**Proteins enriched or depleted by anion-exchange bead isolation of extracellular vesicles from human plasma**

Extracellular vesicles were isolated from pooled, frozen plasma of healthy donors using magnetic strong anion exchange beads (MagNet). They were compared with the same plasma digested without any enrichment. The differences reflect what this isolation method concentrates or removes, not a biological change in the donors.

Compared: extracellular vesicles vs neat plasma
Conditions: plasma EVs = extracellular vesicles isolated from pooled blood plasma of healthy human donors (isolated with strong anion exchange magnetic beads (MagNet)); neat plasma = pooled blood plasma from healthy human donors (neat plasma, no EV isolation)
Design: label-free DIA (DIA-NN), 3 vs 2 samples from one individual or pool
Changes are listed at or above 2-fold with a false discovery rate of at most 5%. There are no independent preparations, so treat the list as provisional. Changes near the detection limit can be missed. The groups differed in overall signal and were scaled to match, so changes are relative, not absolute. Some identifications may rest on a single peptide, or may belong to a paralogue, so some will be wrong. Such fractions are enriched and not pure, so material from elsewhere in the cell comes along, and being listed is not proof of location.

Of 585 proteins tested, 165 were higher and 111 lower in “plasma EVs” than in “neat plasma”.

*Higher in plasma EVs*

| Gene | Name | Fold | Consistent replicates | q |
| --- | --- | --- | --- | --- |
| TSG101 | Tumor susceptibility gene 101 protein | 210x | 3/3 | 0.002 |
| APOH | Beta-2-glycoprotein 1 | 88x | 3/3 | 0.0004 |
| ANXA5 | Annexin A5 | 34x | 3/3 | 0.0005 |
| FCGBP | IgGFc-binding protein | 33x | 3/3 | 0.0007 |
| CD9 | CD9 antigen | 31x | 3/3 | 0.0001 |
| LYZ | Lysozyme C | 30x | 3/3 | 0.0001 |
| UBB/UBC/RPS27A/… | Polyubiquitin-B | 22x | 3/3 | 0.002 |
| IGLV3-9 | Immunoglobulin lambda variable 3-9 | 21x | 3/3 | 0.0001 |
| JCHAIN | Immunoglobulin J chain | 18x | 3/3 | 5e-05 |
| B2M | Beta-2-microglobulin | 18x | 3/3 | 0.003 |
| ANPEP | Aminopeptidase N | 17x | 3/3 | 0.0003 |
| ANXA2/ANXA2P2 | Annexin A2 | 16x | 3/3 | 0.02 |
| IGHV4-4 | Immunoglobulin heavy variable 4-4 | 15x | 3/3 | 0.0002 |
| C4BPA | C4b-binding protein alpha chain | 14x | 3/3 | 5e-05 |
| CAVIN2 | Caveolae-associated protein 2 | 13x | 3/3 | 0.001 |
| EMILIN2 | EMILIN-2 | 13x | 3/3 | 0.0005 |
| CFP | Properdin | 12x | 3/3 | 9e-05 |
| LGALS3BP | Galectin-3-binding protein | 12x | 3/3 | 5e-05 |
| ENO1 | Alpha-enolase | 12x | 3/3 | 0.0002 |
| IGLV3-25 | Immunoglobulin lambda variable 3-25 | 12x | 3/3 | 0.0002 |
| FBN1 | Fibrillin-1 | 12x | 3/3 | 0.0003 |
| STOM | Stomatin | 11x | 3/3 | 0.0002 |
| IGKV4-1 | Immunoglobulin kappa variable 4-1 | 10x | 3/3 | 0.0004 |
| C1QC | Complement C1q subcomponent subunit C | 9.4x | 3/3 | 0.0001 |
| H1-0 | Histone H1.0 | 9.3x | 3/3 | 0.004 |
| IGHM | Immunoglobulin heavy constant mu | 9.3x | 3/3 | 5e-05 |
| TTN | Titin | 8.9x | 3/3 | 0.0002 |
| FAM3C | Protein FAM3C | 8.3x | 3/3 | 0.003 |
| CD5L | CD5 antigen-like | 8.1x | 3/3 | 8e-05 |
| IGKV6D-41/IGKV6D-21 | Probable non-functional immunoglobulin kappa variable 6D-41 | 8.1x | 3/3 | 0.002 |
| A0A0G2JRQ6 | Ig-like domain-containing protein | 8.1x | 3/3 | 0.0004 |
| HLA-B/HLA-A | HLA class I histocompatibility antigen, B alpha chain | 7.6x | 3/3 | 0.003 |
| MERTK | Tyrosine-protein kinase Mer | 7.3x | 2/2 | 0.007 |
| C4BPB | C4b-binding protein beta chain | 7.2x | 3/3 | 0.0001 |
| HYI | Putative hydroxypyruvate isomerase | 7.2x | 3/3 | 0.005 |
| PDCD6IP | Programmed cell death 6-interacting protein | 7.1x | 3/3 | 0.003 |
| IGHV3-64 | Immunoglobulin heavy variable 3-64 | 7x | 3/3 | 0.0005 |
| HPR | Haptoglobin-related protein | 6.7x | 3/3 | 0.0004 |
| IGHV4-28 | Immunoglobulin heavy variable 4-28 | 6.4x | 3/3 | 0.004 |
| LPA | Apolipoprotein(a) | 6.3x | 3/3 | 0.0001 |
| APOL1 | Apolipoprotein L1 | 6.2x | 3/3 | 0.0003 |
| IGKJ1 | Immunoglobulin kappa joining 1 | 6x | 3/3 | 0.006 |
| IGLC6/IGLC2/IGLL5/… | Immunoglobulin lambda constant 6 | 5.9x | 3/3 | 0.0004 |
| VWF | von Willebrand factor | 5.9x | 3/3 | 0.0002 |
| IGHV5-51 | Immunoglobulin heavy variable 5-51 | 5.8x | 3/3 | 0.0005 |
| MAPRE2 | Microtubule-associated protein RP/EB family member 2 | 5.6x | 3/3 | 0.0008 |
| IGKV2-28/IGKV2D-28 | Immunoglobulin kappa variable 2-28 | 5.5x | 3/3 | 0.0005 |
| IGKV1-5 | Immunoglobulin kappa variable 1-5 | 5.2x | 3/3 | 0.006 |
| IGHV3-64D | Immunoglobulin heavy variable 3-64D | 5.1x | 3/3 | 0.0002 |
| IGKV1-9/IGKV1-8 | Immunoglobulin kappa variable 1-9 | 5.1x | 3/3 | 0.0004 |
| PROS1 | Vitamin K-dependent protein S | 5x | 3/3 | 0.0002 |
| CA1 | Carbonic anhydrase 1 | 5x | 3/3 | 0.0003 |
| IGKC | Immunoglobulin kappa constant | 4.9x | 3/3 | 0.0009 |
| IGLV8-61 | Immunoglobulin lambda variable 8-61 | 4.8x | 3/3 | 0.007 |
| CLTCL1/CLTC | Clathrin heavy chain 2 | 4.7x | 3/3 | 0.001 |
| IGKV2D-29/IGKV2-29 | Immunoglobulin kappa variable 2D-29 | 4.6x | 3/3 | 0.002 |
| PPIA | Peptidyl-prolyl cis-trans isomerase A | 4.6x | 3/3 | 0.004 |
| IGHV4-38-2/IGHV4-39/IGHV4-30-4/… | Immunoglobulin heavy variable 4-38-2 | 4.4x | 3/3 | 0.0005 |
| ITGA2B | Integrin alpha-IIb | 4.4x | 3/3 | 0.002 |
| IGHV3-15 | Immunoglobulin heavy variable 3-15 | 4.3x | 3/3 | 0.0005 |
| IGHV1-8/IGHV1-69D/IGHV1-69/… | Immunoglobulin heavy variable 1-8 | 4.3x | 3/3 | 0.0008 |
| EGFR | Epidermal growth factor receptor | 4.2x | 3/3 | 0.0008 |
| ACTR2 | Actin-related protein 2 | 4.1x | 2/2 | 0.002 |
| IGHV3-30-3/IGHV3-74/IGHV3-33/… | Immunoglobulin heavy variable 3-30-3 | 4x | 3/3 | 0.0005 |
| IGHV3OR15-7 | Immunoglobulin heavy variable 3/OR15-7 (pseudogene) | 4x | 3/3 | 0.002 |
| IGLC1 | Immunoglobulin lambda constant 1 | 3.9x | 3/3 | 0.001 |
| IGHV1OR15-1 | Immunoglobulin heavy variable 1/OR15-1 (non-functional) | 3.9x | 3/3 | 0.02 |
| THBS1 | Thrombospondin-1 | 3.9x | 3/3 | 0.0008 |
| IGHV3-7 | Immunoglobulin heavy variable 3-7 | 3.9x | 3/3 | 0.0002 |
| IGKV3D-15 | Immunoglobulin kappa variable 3D-15 | 3.7x | 3/3 | 0.0004 |
| TNC | Tenascin | 3.7x | 3/3 | 0.02 |
| PCYOX1 | Prenylcysteine oxidase 1 | 3.6x | 3/3 | 0.0006 |
| NEK2 | Serine/threonine-protein kinase Nek2 | 3.6x | 3/3 | 0.02 |
| FCN2 | Ficolin-2 | 3.6x | 3/3 | 0.0005 |
| IGLV2-8 | Immunoglobulin lambda variable 2-8 | 3.6x | 3/3 | 0.0005 |
| IGLV1-51 | Immunoglobulin lambda variable 1-51 | 3.6x | 3/3 | 0.04 |
| LYVE1 | Lymphatic vessel endothelial hyaluronic acid receptor 1 | 3.5x | 3/3 | 0.001 |
| S100A8 | Protein S100-A8 | 3.5x | 3/3 | 0.001 |
| IGLV2-23 | Immunoglobulin lambda variable 2-23 | 3.5x | 3/3 | 0.02 |
| IGLV2-18 | Immunoglobulin lambda variable 2-18 | 3.4x | 3/3 | 0.01 |
| IGHV3-49/IGHV3-73 | Immunoglobulin heavy variable 3-49 | 3.4x | 3/3 | 0.01 |
| C1QB | Complement C1q subcomponent subunit B | 3.4x | 3/3 | 0.0005 |
| IGKV1D-17 | Immunoglobulin kappa variable 1D-17 | 3.4x | 3/3 | 0.001 |
| IGLV3-16/IGLV3-10 | Immunoglobulin lambda variable 3-16 | 3.3x | 3/3 | 0.006 |
| S100A9 | Protein S100-A9 | 3.2x | 3/3 | 0.005 |
| SPG11 | Spatacsin | 3.1x | 3/3 | 0.02 |
| IGKV1D-8 | Immunoglobulin kappa variable 1D-8 | 3.1x | 3/3 | 0.003 |
| IGHV3-72 | Immunoglobulin heavy variable 3-72 | 3.1x | 3/3 | 0.003 |
| STAT1 | Signal transducer and activator of transcription 1-alpha/beta | 3x | 3/3 | 0.001 |
| IGLV7-46 | Immunoglobulin lambda variable 7-46 | 3x | 3/3 | 0.001 |
| GAPDH | Glyceraldehyde-3-phosphate dehydrogenase | 3x | 3/3 | 0.005 |
| PRG4 | Proteoglycan 4 | 2.9x | 3/3 | 0.001 |
| C1R | Complement C1r subcomponent | 2.9x | 3/3 | 0.0005 |
| MYH9 | Myosin-9 | 2.9x | 3/3 | 0.001 |
| FCGR3B | Low affinity immunoglobulin gamma Fc region receptor III-B | 2.9x | 3/3 | 0.004 |
| IGKV1D-39/IGKV1-39/IGKV1-12/… | Immunoglobulin kappa variable 1D-39 | 2.9x | 3/3 | 0.05 |
| CCIN | Calicin | 2.8x | 3/3 | 0.01 |
| IGHV3OR16-9 | Immunoglobulin heavy variable 3/OR16-9 (non-functional) | 2.8x | 3/3 | 0.002 |
| PRDX6 | Peroxiredoxin-6 | 2.8x | 3/3 | 0.02 |
| FARP1 | FERM, ARHGEF and pleckstrin domain-containing protein 1 | 2.7x | 3/3 | 0.007 |
| IGLV6-57 | Immunoglobulin lambda variable 6-57 | 2.7x | 3/3 | 0.003 |
| CTSA | Lysosomal protective protein | 2.6x | 3/3 | 0.03 |
| CFHR4 | Complement factor H-related protein 4 | 2.6x | 3/3 | 0.002 |
| ZBTB18 | Zinc finger and BTB domain-containing protein 18 | 2.6x | 3/3 | 0.002 |
| PPARD | Peroxisome proliferator-activated receptor delta | 2.6x | 3/3 | 0.03 |
| IGHV3-38-3 | Probable non-functional immunoglobulin heavy variable 3-38-3 | 2.5x | 3/3 | 0.01 |
| A0A0J9YY99 | Ig-like domain-containing protein | 2.4x | 3/3 | 0.003 |
| IGHA1 | Immunoglobulin heavy constant alpha 1 | 2.4x | 3/3 | 0.001 |
| MBL2 | Mannose-binding protein C | 2.4x | 3/3 | 0.008 |
| IGFBP2 | Insulin-like growth factor-binding protein 2 | 2.4x | 3/3 | 0.03 |
| FGA | Fibrinogen alpha chain | 2.3x | 3/3 | 0.003 |
| IGKV2D-24/IGKV2-24 | Probable non-functional immunoglobulin kappa variable 2D-24 | 2.3x | 3/3 | 0.003 |
| IGKV1D-37/IGKV1-37 | Probable non-functional immunoglobulinn kappa variable 1D-37 | 2.3x | 3/3 | 0.004 |
| HP | Haptoglobin | 2.3x | 3/3 | 0.0007 |
| IGHV1-2/IGHV1-18 | Immunoglobulin heavy variable 1-2 | 2.3x | 3/3 | 0.004 |
| MCAM | Cell surface glycoprotein MUC18 | 2.2x | 3/3 | 0.01 |
| IGHV1-3 | Immunoglobulin heavy variable 1-3 | 2.2x | 3/3 | 0.004 |
| C1QA | Complement C1q subcomponent subunit A | 2.2x | 3/3 | 0.01 |
| IGLC3 | Immunoglobulin lambda constant 3 | 2.2x | 3/3 | 0.003 |
| IGKV3-20 | Immunoglobulin kappa variable 3-20 | 2.2x | 3/3 | 0.001 |
| IGLV4-69 | Immunoglobulin lambda variable 4-69 | 2.2x | 3/3 | 0.003 |
| PKHD1L1 | Fibrocystin-L | 2.2x | 3/3 | 0.02 |
| LDHB/LDHC/LDHAL6A/… | L-lactate dehydrogenase B chain | 2.2x | 3/3 | 0.004 |
| IGKV3D-20 | Immunoglobulin kappa variable 3D-20 | 2.1x | 3/3 | 0.03 |
| IGFBP7 | Insulin-like growth factor-binding protein 7 | 2.1x | 3/3 | 0.005 |
| INTS10 | Integrator complex subunit 10 | 2x | 3/3 | 0.01 |
| IGHV2-70/IGHV2-70D | Immunoglobulin heavy variable 2-70 | 2x | 3/3 | 0.03 |
| MB | Myoglobin | 2x | 3/3 | 0.007 |
| CCT3 | T-complex protein 1 subunit gamma | 2x | 3/3 | 0.05 |
| SIGLEC16 | Sialic acid-binding Ig-like lectin 16 | 2x | 3/3 | 0.02 |

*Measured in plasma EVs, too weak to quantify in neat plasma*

| Symbol | Name | Replicates detected |
| --- | --- | --- |
| IGHV3-30/IGHV3-23/IGHV3-30-5 | Immunoglobulin heavy variable 3-30 | 3/3 |
| IGLV3-19 | Immunoglobulin lambda variable 3-19 | 3/3 |
| IGHV3-35 | Probable non-functional immunoglobulin heavy variable 3-35 | 3/3 |
| TBXAS1 | Thromboxane-A synthase | 3/3 |
| IGHV4-30-2 | Immunoglobulin heavy variable 4-30-2 | 3/3 |
| IGLV3-1 | Immunoglobulin lambda variable 3-1 | 3/3 |
| IGLV5-39 | Immunoglobulin lambda variable 5-39 | 3/3 |
| IGHV2-5 | Immunoglobulin heavy variable 2-5 | 3/3 |
| ARF3/ARF1 | ADP-ribosylation factor 3 | 3/3 |
| IGHV3-43 | Immunoglobulin heavy variable 3-43 | 3/3 |
| DEFA3/DEFA1 | Neutrophil defensin 3 | 3/3 |
| IGHV3-13 | Immunoglobulin heavy variable 3-13 | 3/3 |
| SOD1 | Superoxide dismutase [Cu-Zn] | 3/3 |
| FCGR3A | Low affinity immunoglobulin gamma Fc region receptor III-A | 3/3 |
| IGKV2-29 | Immunoglobulin kappa variable 2-29 | 3/3 |
| BST1 | ADP-ribosyl cyclase/cyclic ADP-ribose hydrolase 2 | 3/3 |
| RNASE1 | Ribonuclease pancreatic | 3/3 |
| BAIAP3 | BAI1-associated protein 3 | 3/3 |
| CFHR1 | Complement factor H-related protein 1 | 3/3 |
| SLC2A14/SLC2A3 | Solute carrier family 2, facilitated glucose transporter member 14 | 3/3 |
| RBM22 | Pre-mRNA-splicing factor RBM22 | 3/3 |
| PLA2G7 | Platelet-activating factor acetylhydrolase | 3/3 |
| IGKJ4 | Immunoglobulin kappa joining 4 | 3/3 |
| CD36 | Platelet glycoprotein 4 | 3/3 |
| IGKV2D-40/IGKV2-40 | Immunoglobulin kappa variable 2D-40 | 3/3 |
| LIMS1 | LIM and senescent cell antigen-like-containing domain protein 1 | 3/3 |
| MPIG6B | Megakaryocyte and platelet inhibitory receptor G6b | 3/3 |
| PEBP1 | Phosphatidylethanolamine-binding protein 1 | 3/3 |
| IGHV3-21 | Immunoglobulin heavy variable 3-21 | 3/3 |
| XPNPEP2 | Xaa-Pro aminopeptidase 2 | 3/3 |
| LTF | Lactotransferrin | 3/3 |
| CD81 | CD81 antigen | 3/3 |
| LAMP1 | Lysosome-associated membrane glycoprotein 1 | 3/3 |
| GP9 | Platelet glycoprotein IX | 3/3 |
| GGCT | Gamma-glutamylcyclotransferase | 3/3 |

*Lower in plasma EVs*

| Symbol | Name | Fold | Consistent replicates | q |
| --- | --- | --- | --- | --- |
| FUCA1 | Tissue alpha-L-fucosidase | 23x | 2/2 | 0.002 |
| APOB | Apolipoprotein B-100 | 23x | 3/3 | 2e-05 |
| IGLC7 | Immunoglobulin lambda constant 7 | 20x | 3/3 | 0.002 |
| APOF | Apolipoprotein F | 14x | 3/3 | 0.0006 |
| GNPTG | N-acetylglucosamine-1-phosphotransferase subunit gamma | 12x | 2/2 | 0.004 |
| CNTN4 | Contactin-4 | 11x | 3/3 | 0.001 |
| G6PD | Glucose-6-phosphate 1-dehydrogenase | 11x | 2/2 | 0.0005 |
| ICAM3 | Intercellular adhesion molecule 3 | 11x | 2/2 | 0.0003 |
| HEG1 | Protein HEG homolog 1 | 8.7x | 3/3 | 0.0005 |
| VCAM1 | Vascular cell adhesion protein 1 | 8.5x | 2/2 | 0.0005 |
| PTPRS | Receptor-type tyrosine-protein phosphatase S | 7.5x | 3/3 | 0.0006 |
| GOLM1 | Golgi membrane protein 1 | 6.4x | 3/3 | 0.002 |
| APOA2 | Apolipoprotein A-II | 6.3x | 3/3 | 0.0001 |
| LRP1 | Prolow-density lipoprotein receptor-related protein 1 | 5.6x | 3/3 | 0.01 |
| IL1RAP | Interleukin-1 receptor accessory protein | 5.3x | 3/3 | 0.0005 |
| ABI3BP | Target of Nesh-SH3 | 5.3x | 3/3 | 0.0005 |
| FETUB | Fetuin-B | 5.3x | 3/3 | 0.0004 |
| TIMP1 | Metalloproteinase inhibitor 1 | 5.2x | 3/3 | 0.006 |
| PI16 | Peptidase inhibitor 16 | 5x | 3/3 | 0.004 |
| EXTL2 | Exostosin-like 2 | 5x | 3/3 | 0.0003 |
| A1BG | Alpha-1B-glycoprotein | 5x | 3/3 | 0.0001 |
| TLN2 | Talin-2 | 4.9x | 3/3 | 0.0005 |
| ADGRG6 | Adhesion G-protein coupled receptor G6 | 4.8x | 3/3 | 0.006 |
| APOC3 | Apolipoprotein C-III | 4.8x | 3/3 | 0.0009 |
| YWHAB | 14-3-3 protein beta/alpha | 4.4x | 3/3 | 0.009 |
| PDIA4 | Protein disulfide-isomerase A4 | 4.3x | 2/2 | 0.005 |
| RECK | Reversion-inducing cysteine-rich protein with Kazal motifs | 4.3x | 3/3 | 0.003 |
| IGFBP3 | Insulin-like growth factor-binding protein 3 | 4.3x | 3/3 | 0.0009 |
| CFD | Complement factor D | 4.2x | 3/3 | 0.0005 |
| ANXA6 | Annexin A6 | 4.2x | 3/3 | 0.0003 |
| TTR | Transthyretin | 4x | 3/3 | 0.0003 |
| PPBP | Platelet basic protein | 3.9x | 3/3 | 0.0003 |
| ITIH3 | Inter-alpha-trypsin inhibitor heavy chain H3 | 3.9x | 3/3 | 0.0005 |
| GP5 | Platelet glycoprotein V | 3.9x | 2/2 | 0.02 |
| CST3 | Cystatin-C | 3.8x | 3/3 | 0.003 |
| ICAM1 | Intercellular adhesion molecule 1 | 3.7x | 3/3 | 0.007 |
| SOD3 | Extracellular superoxide dismutase [Cu-Zn] | 3.7x | 2/2 | 0.008 |
| MET | Hepatocyte growth factor receptor | 3.7x | 3/3 | 0.01 |
| CRTAC1 | Cartilage acidic protein 1 | 3.5x | 3/3 | 0.001 |
| ITLN1 | Intelectin-1 | 3.5x | 3/3 | 0.002 |
| PRG2 | Bone marrow proteoglycan | 3.3x | 2/2 | 0.006 |
| SPARC | SPARC | 3.3x | 3/3 | 0.003 |
| GSS | Glutathione synthetase | 3.1x | 3/3 | 0.003 |
| LILRB1/LILRA3 | Leukocyte immunoglobulin-like receptor subfamily B member 1 | 3.1x | 3/3 | 0.002 |
| DMRT2 | Doublesex- and mab-3-related transcription factor 2 | 3.1x | 3/3 | 0.0005 |
| LUM | Lumican | 3.1x | 3/3 | 0.0005 |
| VASP | Vasodilator-stimulated phosphoprotein | 3x | 3/3 | 0.002 |
| APOA1 | Apolipoprotein A-I | 3x | 3/3 | 0.0002 |
| IGFALS | Insulin-like growth factor-binding protein complex acid labile subunit | 3x | 3/3 | 0.0007 |
| APOE | Apolipoprotein E | 3x | 3/3 | 0.0003 |
| TGFBI | Transforming growth factor-beta-induced protein ig-h3 | 3x | 3/3 | 0.0009 |
| TNXA/TNXB | Putative tenascin-XA | 3x | 3/3 | 0.002 |
| BLMH | Bleomycin hydrolase | 3x | 3/3 | 0.004 |
| C8G | Complement component C8 gamma chain | 2.9x | 3/3 | 0.001 |
| GDI2 | Rab GDP dissociation inhibitor beta | 2.9x | 3/3 | 0.006 |
| SERPINA4 | Kallistatin | 2.9x | 3/3 | 0.0006 |
| CALM2/CALML3/CALM3/… | Calmodulin-2 | 2.9x | 3/3 | 0.001 |
| MAPRE1 | Microtubule-associated protein RP/EB family member 1 | 2.9x | 2/2 | 0.03 |
| B3GNT2 | N-acetyllactosaminide beta-1,3-N-acetylglucosaminyltransferase 2 | 2.9x | 3/3 | 0.003 |
| CPQ | Carboxypeptidase Q | 2.8x | 3/3 | 0.03 |
| ALCAM | CD166 antigen | 2.8x | 3/3 | 0.03 |
| PGLYRP2 | N-acetylmuramoyl-L-alanine amidase | 2.8x | 3/3 | 0.0005 |
| MMP2 | 72 kDa type IV collagenase | 2.8x | 3/3 | 0.01 |
| RSU1 | Ras suppressor protein 1 | 2.7x | 3/3 | 0.002 |
| SERPINA10 | Protein Z-dependent protease inhibitor | 2.7x | 3/3 | 0.002 |
| MAN2A2 | Alpha-mannosidase 2x | 2.6x | 2/2 | 0.006 |
| AFM | Afamin | 2.6x | 3/3 | 0.002 |
| C4A/C4B | Complement C4-A | 2.6x | 3/3 | 0.0006 |
| MED23 | Mediator of RNA polymerase II transcription subunit 23 | 2.6x | 3/3 | 0.01 |
| RAP1A/RAP1B | Ras-related protein Rap-1A | 2.6x | 3/3 | 0.03 |
| TALDO1 | Transaldolase | 2.6x | 3/3 | 0.006 |
| POTEE/POTEF/POTEI/… | POTE ankyrin domain family member E | 2.6x | 3/3 | 0.0005 |
| TAGLN2 | Transgelin-2 | 2.6x | 3/3 | 0.002 |
| LAMP2 | Lysosome-associated membrane glycoprotein 2 | 2.5x | 3/3 | 0.004 |
| NAGLU | Alpha-N-acetylglucosaminidase | 2.5x | 3/3 | 0.01 |
| AMY1B/AMY1A/AMY2B/… | Alpha-amylase 1B | 2.5x | 3/3 | 0.006 |
| DBH | Dopamine beta-hydroxylase | 2.5x | 3/3 | 0.02 |
| HMGB1P1/HMGB1/HMGB2 | High mobility group protein B1-like 1 | 2.5x | 3/3 | 0.02 |
| LRG1 | Leucine-rich alpha-2-glycoprotein | 2.5x | 3/3 | 0.001 |
| VTN | Vitronectin | 2.4x | 3/3 | 0.0007 |
| PROZ | Vitamin K-dependent protein Z | 2.4x | 3/3 | 0.006 |
| SERPINA3 | Alpha-1-antichymotrypsin | 2.4x | 3/3 | 0.0005 |
| NPC2 | NPC intracellular cholesterol transporter 2 | 2.4x | 3/3 | 0.006 |
| ACTBL2 | Beta-actin-like protein 2 | 2.4x | 3/3 | 0.0006 |
| BTD | Biotinidase | 2.4x | 3/3 | 0.005 |
| PROCR | Endothelial protein C receptor | 2.4x | 3/3 | 0.006 |
| GOT2 | Aspartate aminotransferase, mitochondrial | 2.4x | 3/3 | 0.003 |
| NCAM2 | Neural cell adhesion molecule 2 | 2.3x | 3/3 | 0.02 |
| F2 | Prothrombin | 2.3x | 3/3 | 0.002 |
| PSMB1 | Proteasome subunit beta type-1 | 2.3x | 3/3 | 0.02 |
| CPN1 | Carboxypeptidase N catalytic chain | 2.3x | 3/3 | 0.005 |
| ROBO4 | Roundabout homolog 4 | 2.3x | 3/3 | 0.02 |
| CAP1 | Adenylyl cyclase-associated protein 1 | 2.2x | 3/3 | 0.04 |
| MASP2 | Mannan-binding lectin serine protease 2 | 2.2x | 3/3 | 0.01 |
| ALB | Albumin | 2.2x | 3/3 | 0.0004 |
| F10 | Coagulation factor X | 2.2x | 3/3 | 0.01 |
| ITIH2 | Inter-alpha-trypsin inhibitor heavy chain H2 | 2.2x | 3/3 | 0.0005 |
| AZGP1 | Zinc-alpha-2-glycoprotein | 2.2x | 3/3 | 0.0009 |
| UBE2O | (E3-independent) E2 ubiquitin-conjugating enzyme | 2.2x | 3/3 | 0.02 |
| PTPRG | Receptor-type tyrosine-protein phosphatase gamma | 2.2x | 3/3 | 0.02 |
| HSPA5 | Endoplasmic reticulum chaperone BiP | 2.2x | 3/3 | 0.003 |
| CD226 | CD226 antigen | 2.2x | 3/3 | 0.03 |
| CETP | Cholesteryl ester transfer protein | 2.2x | 3/3 | 0.02 |
| FCRL5 | Fc receptor-like protein 5 | 2.1x | 3/3 | 0.006 |
| LGALSL | Galectin-related protein | 2.1x | 3/3 | 0.03 |
| F7 | Coagulation factor VII | 2.1x | 3/3 | 0.005 |
| PRDX2/PRDX1 | Peroxiredoxin-2 | 2.1x | 3/3 | 0.009 |
| APOC2 | Apolipoprotein C-II | 2.1x | 3/3 | 0.007 |
| TIE1 | Tyrosine-protein kinase receptor Tie-1 | 2x | 3/3 | 0.006 |
| C6 | Complement component C6 | 2x | 3/3 | 0.003 |
| QSOX1 | Sulfhydryl oxidase 1 | 2x | 3/3 | 0.007 |

Classic small-vesicle markers rise strongly: TSG101, CD9, annexins A5 and A2, stomatin and beta-2-microglobulin, with CD81 detected only in the isolate. Several lipoprotein components fall, including apolipoproteins B-100, A-II, C-III and F, showing partial removal of lipoprotein particles. Some immunoglobulin chains, including the J chain, are also enriched, consistent with co-capture of charged plasma proteins by the beads. Replicates are repeats of one pooled sample.